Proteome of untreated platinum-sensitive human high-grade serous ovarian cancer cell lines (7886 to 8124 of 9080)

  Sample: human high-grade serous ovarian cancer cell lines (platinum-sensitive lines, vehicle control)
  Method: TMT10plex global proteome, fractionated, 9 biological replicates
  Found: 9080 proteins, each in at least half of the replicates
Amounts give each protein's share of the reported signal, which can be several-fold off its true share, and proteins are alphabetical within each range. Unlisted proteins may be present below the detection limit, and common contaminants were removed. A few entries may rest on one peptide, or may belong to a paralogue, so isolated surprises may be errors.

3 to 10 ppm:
{"gene name": "ABCD2", "protein name": "ATP-binding cassette sub-family D member 2"}
{"gene name": "ABTB1", "protein name": "Ankyrin repeat and BTB/POZ domain-containing protein 1"}
{"gene name": "ACE", "protein name": "Angiotensin-converting enzyme"}
{"gene name": "ACP3", "protein name": "Prostatic acid phosphatase"}
{"gene name": "ACSM3", "protein name": "Acyl-coenzyme A synthetase ACSM3, mitochondrial"}
{"gene name": "ACTG1", "protein name": "K7EM38_HUMAN Actin, cytoplasmic 2, N-terminally processed"}
{"gene name": "ADCY6", "protein name": "Adenylate cyclase type 6"}
{"gene name": "AGTPBP1", "protein name": "Cytosolic carboxypeptidase 1"}
{"gene name": "AMPH", "protein name": "Amphiphysin"}
{"gene name": "ANGEL1", "protein name": "Protein angel homolog 1"}
{"gene name": "ANKRD12", "protein name": "Ankyrin repeat domain-containing protein 12"}
{"gene name": "ANKRD46", "protein name": "Ankyrin repeat domain-containing protein 46"}
{"gene name": "ANKS6", "protein name": "Ankyrin repeat and SAM domain-containing protein 6"}
{"gene name": "AP1S2", "protein name": "AP-1 complex subunit sigma-2"}
{"gene name": "ARHGAP40", "protein name": "Rho GTPase-activating protein 40"}
{"gene name": "ARHGEF3", "protein name": "Rho guanine nucleotide exchange factor 3"}
{"gene name": "ARHGEF37", "protein name": "Rho guanine nucleotide exchange factor 37"}
{"gene name": "ARMC7", "protein name": "Armadillo repeat-containing protein 7"}
{"gene name": "ATF6B", "protein name": "Cyclic AMP-dependent transcription factor ATF-6 beta"}
{"gene name": "ATP5MK", "protein name": "ATP synthase F(0) complex subunit k, mitochondrial"}
{"gene name": "BBS1", "protein name": "BBSome complex member BBS1"}
{"gene name": "BBS2", "protein name": "BBSome complex member BBS2"}
{"gene name": "BCAS4", "protein name": "Breast carcinoma-amplified sequence 4"}
{"gene name": "BORCS8", "protein name": "BLOC-1-related complex subunit 8"}
{"gene name": "BTBD10", "protein name": "BTB/POZ domain-containing protein 10"}
{"gene name": "BTN3A3", "protein name": "Butyrophilin subfamily 3 member A3"}
{"gene name": "C1orf174", "protein name": "UPF0688 protein C1orf174"}
{"gene name": "CAB39L", "protein name": "Calcium-binding protein 39-like"}
{"gene name": "CACNB3", "protein name": "Voltage-dependent L-type calcium channel subunit beta-3"}
{"gene name": "CARMIL2", "protein name": "Capping protein, Arp2/3 and myosin-I linker protein 2"}
{"gene name": "CD55", "protein name": "Complement decay-accelerating factor"}
{"gene name": "CD70", "protein name": "CD70 antigen"}
{"gene name": "CDK14", "protein name": "Cyclin-dependent kinase 14"}
{"gene name": "CDS1", "protein name": "Phosphatidate cytidylyltransferase 1"}
{"gene name": "CEP162", "protein name": "Centrosomal protein of 162 kDa"}
{"gene name": "CEP44", "protein name": "Centrosomal protein of 44 kDa"}
{"gene name": "CES2", "protein name": "Cocaine esterase"}
{"gene name": "CFAP100", "protein name": "Cilia- and flagella-associated protein 100"}
{"gene name": "CIAO3", "protein name": "Cytosolic iron-sulfur assembly component 3"}
{"gene name": "CLIP4", "protein name": "CAP-Gly domain-containing linker protein 4"}
{"gene name": "CNKSR1", "protein name": "Connector enhancer of kinase suppressor of ras 1"}
{"gene name": "COQ10B", "protein name": "Coenzyme Q-binding protein COQ10 homolog B, mitochondrial"}
{"gene name": "COQ7", "protein name": "NADPH-dependent 3-demethoxyubiquinone 3-hydroxylase, mitochondrial"}
{"gene name": "CPLX1", "protein name": "Complexin-1"}
{"gene name": "CPQ", "protein name": "Carboxypeptidase Q"}
{"gene name": "CRACR2A", "protein name": "EF-hand calcium-binding domain-containing protein 4B"}
{"gene name": "CRTC3", "protein name": "CREB-regulated transcription coactivator 3"}
{"gene name": "CTNND2", "protein name": "Catenin delta-2"}
{"gene name": "CYREN", "protein name": "Cell cycle regulator of non-homologous end joining"}
{"gene name": "DACH1", "protein name": "Dachshund homolog 1"}
{"gene name": "DBNDD1", "protein name": "Dysbindin domain-containing protein 1"}
{"gene name": "DCAF4", "protein name": "DDB1- and CUL4-associated factor 4"}
{"gene name": "DESI1", "protein name": "Desumoylating isopeptidase 1"}
{"gene name": "DNAJC14", "protein name": "DnaJ homolog subfamily C member 14"}
{"gene name": "DNAJC30", "protein name": "DnaJ homolog subfamily C member 30, mitochondrial"}
{"gene name": "DNAJC6", "protein name": "Auxilin"}
{"gene name": "DOK1", "protein name": "Docking protein 1"}
{"gene name": "DUSP16", "protein name": "Dual specificity protein phosphatase 16"}
{"gene name": "DXO", "protein name": "Decapping and exoribonuclease protein"}
{"gene name": "E2F8", "protein name": "Transcription factor E2F8"}
{"gene name": "EDEM1", "protein name": "ER degradation-enhancing alpha-mannosidase-like protein 1"}
{"gene name": "EDEM2", "protein name": "ER degradation-enhancing alpha-mannosidase-like protein 2"}
{"gene name": "ENC1", "protein name": "Ectoderm-neural cortex protein 1"}
{"gene name": "ENTPD5", "protein name": "Nucleoside diphosphate phosphatase ENTPD5"}
{"gene name": "EPPK1", "protein name": "E9PPU0_HUMAN Epiplakin"}
{"gene name": "ERBB3", "protein name": "Receptor tyrosine-protein kinase erbB-3"}
{"gene name": "EVA1B", "protein name": "Protein eva-1 homolog B"}
{"gene name": "F2RL1", "protein name": "Proteinase-activated receptor 2"}
{"gene name": "FAM168B", "protein name": "Myelin-associated neurite-outgrowth inhibitor"}
{"gene name": "FASTK", "protein name": "Fas-activated serine/threonine kinase"}
{"gene name": "FBN1", "protein name": "Fibrillin-1"}
{"gene name": "FBXO44", "protein name": "F-box only protein 44"}
{"gene name": "FBXO5", "protein name": "F-box only protein 5"}
{"gene name": "FGFR1OP2", "protein name": "FGFR1 oncogene partner 2"}
{"gene name": "FIGN", "protein name": "Fidgetin"}
{"gene name": "FLVCR1", "protein name": "Choline/ethanolamine transporter FLVCR1"}
{"gene name": "FOLR1", "protein name": "Folate receptor alpha"}
{"gene name": "GBP4", "protein name": "Guanylate-binding protein 4"}
{"gene name": "GET1", "protein name": "Guided entry of tail-anchored proteins factor 1"}
{"gene name": "GRK5", "protein name": "G protein-coupled receptor kinase 5"}
{"gene name": "H2AC4", "protein name": "Histone H2A type 1-B/E"}
{"gene name": "H3-3A", "protein name": "Histone H3.3"}
{"gene name": "HDAC10", "protein name": "Polyamine deacetylase HDAC10"}
{"gene name": "HMGN4", "protein name": "High mobility group nucleosome-binding domain-containing protein 4"}
{"gene name": "HMOX1", "protein name": "Heme oxygenase 1"}
{"gene name": "IMMP2L", "protein name": "Mitochondrial inner membrane protease subunit 2"}
{"gene name": "ING2", "protein name": "Inhibitor of growth protein 2"}
{"gene name": "INO80E", "protein name": "INO80 complex subunit E"}
{"gene name": "IRF5", "protein name": "Interferon regulatory factor 5"}
{"gene name": "ITGB3BP", "protein name": "Centromere protein R"}
{"gene name": "KCTD17", "protein name": "BTB/POZ domain-containing protein KCTD17"}
{"gene name": "KCTD18", "protein name": "BTB/POZ domain-containing protein KCTD18"}
{"gene name": "KCTD20", "protein name": "BTB/POZ domain-containing protein KCTD20"}
{"gene name": "KLHL15", "protein name": "Kelch-like protein 15"}
{"gene name": "KLHL20", "protein name": "Kelch-like protein 20"}
{"gene name": "KMT2E", "protein name": "Inactive histone-lysine N-methyltransferase 2E"}
{"gene name": "LCORL", "protein name": "Ligand-dependent nuclear receptor corepressor-like protein"}
{"gene name": "LENG9", "protein name": "Leukocyte receptor cluster member 9"}
{"gene name": "LIN52", "protein name": "Protein lin-52 homolog"}
{"gene name": "LMF1", "protein name": "Lipase maturation factor 1"}
{"gene name": "LSM5", "protein name": "U6 snRNA-associated Sm-like protein LSm5"}
{"gene name": "MACROD2", "protein name": "ADP-ribose glycohydrolase MACROD2"}
{"gene name": "MANEA", "protein name": "Glycoprotein endo-alpha-1,2-mannosidase"}
{"gene name": "MAP3K13", "protein name": "Mitogen-activated protein kinase kinase kinase 13"}
{"gene name": "MAPKAPK5", "protein name": "MAP kinase-activated protein kinase 5"}
{"gene name": "MCF2L", "protein name": "Guanine nucleotide exchange factor DBS"}
{"gene name": "MIER2", "protein name": "Mesoderm induction early response protein 2"}
{"gene name": "MITF", "protein name": "Microphthalmia-associated transcription factor"}
{"gene name": "MLLT3", "protein name": "Protein AF-9"}
{"gene name": "MOB3C", "protein name": "MOB kinase activator 3C"}
{"gene name": "MON1A", "protein name": "Vacuolar fusion protein MON1 homolog A"}
{"gene name": "MRPL34", "protein name": "Large ribosomal subunit protein bL34m"}
{"gene name": "MSANTD2", "protein name": "Myb/SANT-like DNA-binding domain-containing protein 2"}
{"gene name": "MT1X", "protein name": "Metallothionein-1X"}
{"gene name": "MTRF1L", "protein name": "Peptide chain release factor 1-like, mitochondrial"}
{"gene name": "NABP2", "protein name": "SOSS complex subunit B1"}
{"gene name": "NEGR1", "protein name": "Neuronal growth regulator 1"}
{"gene name": "NFKBIA", "protein name": "NF-kappa-B inhibitor alpha"}
{"gene name": "NMNAT3", "protein name": "Nicotinamide/nicotinic acid mononucleotide adenylyltransferase 3"}
{"gene name": "NOVA1", "protein name": "RNA-binding protein Nova-1"}
{"gene name": "NPHP4", "protein name": "Nephrocystin-4"}
{"gene name": "NR2F1", "protein name": "COUP transcription factor 1"}
{"gene name": "OGFOD3", "protein name": "2-oxoglutarate and iron-dependent oxygenase domain-containing protein 3"}
{"gene name": "OTC", "protein name": "Ornithine transcarbamylase, mitochondrial"}
{"gene name": "PAAT", "protein name": "ATPase PAAT"}
{"gene name": "PDCD7", "protein name": "Programmed cell death protein 7"}
{"gene name": "PELI2", "protein name": "E3 ubiquitin-protein ligase pellino homolog 2"}
{"gene name": "PER2", "protein name": "Period circadian protein homolog 2"}
{"gene name": "PHC1", "protein name": "Polyhomeotic-like protein 1"}
{"gene name": "PIGQ", "protein name": "Phosphatidylinositol N-acetylglucosaminyltransferase subunit Q"}
{"gene name": "PLEKHN1", "protein name": "Pleckstrin homology domain-containing family N member 1"}
{"gene name": "PLPP3", "protein name": "Phospholipid phosphatase 3"}
{"gene name": "POLI", "protein name": "DNA polymerase iota"}
{"gene name": "POLL", "protein name": "DNA polymerase lambda"}
{"gene name": "POMT1", "protein name": "Protein O-mannosyl-transferase 1"}
{"gene name": "PPFIA3", "protein name": "Liprin-alpha-3"}
{"gene name": "PPP1R3D", "protein name": "Protein phosphatase 1 regulatory subunit 3D"}
{"gene name": "PTP4A2", "protein name": "Protein tyrosine phosphatase type IVA 2"}
{"gene name": "PUS10", "protein name": "tRNA pseudouridine synthase Pus10"}
{"gene name": "PWWP2B", "protein name": "PWWP domain-containing protein 2B"}
{"gene name": "PYROXD2", "protein name": "Pyridine nucleotide-disulfide oxidoreductase domain-containing protein 2"}
{"gene name": "RAP2A", "protein name": "Ras-related protein Rap-2a"}
{"gene name": "RBM41", "protein name": "RNA-binding protein 41"}
{"gene name": "RCCD1", "protein name": "RCC1 domain-containing protein 1"}
{"gene name": "RESF1", "protein name": "Retroelement silencing factor 1"}
{"gene name": "REV1", "protein name": "DNA repair protein REV1"}
{"gene name": "RFXAP", "protein name": "Regulatory factor X-associated protein"}
{"gene name": "RIN2", "protein name": "Ras and Rab interactor 2"}
{"gene name": "RNASEH1", "protein name": "Ribonuclease H1"}
{"gene name": "RNF115", "protein name": "E3 ubiquitin-protein ligase RNF115"}
{"gene name": "RNF138", "protein name": "E3 ubiquitin-protein ligase RNF138"}
{"gene name": "RNF157", "protein name": "E3 ubiquitin ligase RNF157"}
{"gene name": "RNF168", "protein name": "E3 ubiquitin-protein ligase RNF168"}
{"gene name": "RNF216", "protein name": "E3 ubiquitin-protein ligase RNF216"}
{"gene name": "RPGR", "protein name": "X-linked retinitis pigmentosa GTPase regulator"}
{"gene name": "RPP21", "protein name": "Ribonuclease P protein subunit p21"}
{"gene name": "RUNDC3A", "protein name": "RUN domain-containing protein 3A"}
{"gene name": "S100A8", "protein name": "Protein S100-A8"}
{"gene name": "SAYSD1", "protein name": "SAYSvFN domain-containing protein 1"}
{"gene name": "SCARF2", "protein name": "Scavenger receptor class F member 2"}
{"gene name": "SDHD", "protein name": "Succinate dehydrogenase [ubiquinone] cytochrome b small subunit, mitochondrial"}
{"gene name": "SELENOI", "protein name": "Ethanolaminephosphotransferase 1"}
{"gene name": "SEMA4B", "protein name": "Semaphorin-4B"}
{"gene name": "SENP2", "protein name": "Sentrin-specific protease 2"}
{"gene name": "SERF2", "protein name": "Small EDRK-rich factor 2"}
{"gene name": "SERPINE2", "protein name": "Glia-derived nexin"}
{"gene name": "SESTD1", "protein name": "SEC14 domain and spectrin repeat-containing protein 1"}
{"gene name": "SGPP1", "protein name": "Sphingosine-1-phosphate phosphatase 1"}
{"gene name": "SLC16A7", "protein name": "Monocarboxylate transporter 2"}
{"gene name": "SLC1A3", "protein name": "Excitatory amino acid transporter 1"}
{"gene name": "SLC20A1", "protein name": "Sodium-dependent phosphate transporter 1"}
{"gene name": "SLC25A14", "protein name": "Brain mitochondrial carrier protein 1"}
{"gene name": "SLC25A16", "protein name": "Solute carrier family 25 member 16"}
{"gene name": "SLC25A26", "protein name": "Mitochondrial S-adenosylmethionine carrier protein"}
{"gene name": "SLC37A1", "protein name": "Glucose-6-phosphate exchanger SLC37A1"}
{"gene name": "SLC48A1", "protein name": "Heme transporter HRG1"}
{"gene name": "SLIT2", "protein name": "Slit homolog 2 protein"}
{"gene name": "SMIM19", "protein name": "Small integral membrane protein 19"}
{"gene name": "SMOX", "protein name": "Spermine oxidase"}
{"gene name": "SOX4", "protein name": "Transcription factor SOX-4"}
{"gene name": "SPATA33", "protein name": "Spermatogenesis-associated protein 33"}
{"gene name": "SPIN2B", "protein name": "Spindlin-2B"}
{"gene name": "SPPL2A", "protein name": "Signal peptide peptidase-like 2A"}
{"gene name": "SPPL3", "protein name": "Signal peptide peptidase-like 3"}
{"gene name": "SPRED2", "protein name": "Sprouty-related, EVH1 domain-containing protein 2"}
{"gene name": "SREK1IP1", "protein name": "Protein SREK1IP1"}
{"gene name": "STEAP1", "protein name": "STEAP1 protein"}
{"gene name": "STEAP2", "protein name": "Metalloreductase STEAP2"}
{"gene name": "STK32B", "protein name": "Serine/threonine-protein kinase 32B"}
{"gene name": "SUSD2", "protein name": "Sushi domain-containing protein 2"}
{"gene name": "SYTL2", "protein name": "Synaptotagmin-like protein 2"}
{"gene name": "SZT2", "protein name": "KICSTOR complex protein SZT2"}
{"gene name": "TAB3", "protein name": "TGF-beta-activated kinase 1 and MAP3K7-binding protein 3"}
{"gene name": "TAF13", "protein name": "Transcription initiation factor TFIID subunit 13"}
{"gene name": "TANGO2", "protein name": "Transport and Golgi organization protein 2 homolog"}
{"gene name": "TAPBPL", "protein name": "Tapasin-related protein"}
{"gene name": "TEAD4", "protein name": "Transcriptional enhancer factor TEF-3"}
{"gene name": "TET3", "protein name": "Methylcytosine dioxygenase TET3"}
{"gene name": "TIFA", "protein name": "TRAF-interacting protein with FHA domain-containing protein A"}
{"gene name": "TLCD1", "protein name": "TLC domain-containing protein 1"}
{"gene name": "TLCD4", "protein name": "TLC domain-containing protein 4"}
{"gene name": "TM2D3", "protein name": "TM2 domain-containing protein 3"}
{"gene name": "TMEM106B", "protein name": "Transmembrane protein 106B"}
{"gene name": "TMEM131L", "protein name": "Transmembrane protein 131-like"}
{"gene name": "TMEM168", "protein name": "Transmembrane protein 168"}
{"gene name": "TMEM184A", "protein name": "Transmembrane protein 184A"}
{"gene name": "TMEM186", "protein name": "Transmembrane protein 186"}
{"gene name": "TMEM39A", "protein name": "Transmembrane protein 39A"}
{"gene name": "TMEM62", "protein name": "Transmembrane protein 62"}
{"gene name": "TMT1A", "protein name": "Thiol S-methyltransferase TMT1A"}
{"gene name": "TNRC18", "protein name": "Trinucleotide repeat-containing gene 18 protein"}
{"gene name": "TRAPPC2", "protein name": "Trafficking protein particle complex subunit 2"}
{"gene name": "TRDMT1", "protein name": "tRNA (cytosine(38)-C(5))-methyltransferase"}
{"gene name": "TRIM39", "protein name": "E3 ubiquitin-protein ligase TRIM39"}
{"gene name": "TRIM55", "protein name": "Tripartite motif-containing protein 55"}
{"gene name": "TRIM59", "protein name": "Tripartite motif-containing protein 59"}
{"gene name": "TSNARE1", "protein name": "t-SNARE domain-containing protein 1"}
{"gene name": "TSPAN1", "protein name": "Tetraspanin-1"}
{"gene name": "UBE2E2", "protein name": "Ubiquitin-conjugating enzyme E2 E2"}
{"gene name": "UBE2W", "protein name": "Ubiquitin-conjugating enzyme E2 W"}
{"gene name": "UBXN2A", "protein name": "UBX domain-containing protein 2A"}
{"gene name": "UPK3B", "protein name": "Uroplakin-3b"}
{"gene name": "UPK3BL1", "protein name": "Uroplakin-3b-like protein 1"}
{"gene name": "UQCRFS1", "protein name": "Cytochrome b-c1 complex subunit Rieske, mitochondrial"}
{"gene name": "USP31", "protein name": "Ubiquitin carboxyl-terminal hydrolase 31"}
{"gene name": "VMP1", "protein name": "Vacuole membrane protein 1"}
{"gene name": "WTIP", "protein name": "Wilms tumor protein 1-interacting protein"}
{"gene name": "XRCC2", "protein name": "DNA repair protein XRCC2"}
{"gene name": "YOD1", "protein name": "Ubiquitin thioesterase OTU1"}
{"gene name": "ZBED4", "protein name": "Zinc finger BED domain-containing protein 4"}
{"gene name": "ZBTB47", "protein name": "Zinc finger and BTB domain-containing protein 47"}
{"gene name": "ZBTB5", "protein name": "Zinc finger and BTB domain-containing protein 5"}
{"gene name": "ZCRB1", "protein name": "Zinc finger CCHC-type and RNA-binding motif-containing protein 1"}
{"gene name": "ZNF121", "protein name": "Zinc finger protein 121"}
{"gene name": "ZNF362", "protein name": "Zinc finger protein 362"}
{"gene name": "ZNF445", "protein name": "Zinc finger protein 445"}
{"gene name": "ZNF516", "protein name": "Zinc finger protein 516"}
{"gene name": "ZNF768", "protein name": "Zinc finger protein 768"}
{"gene name": "ZNF770", "protein name": "Zinc finger protein 770"}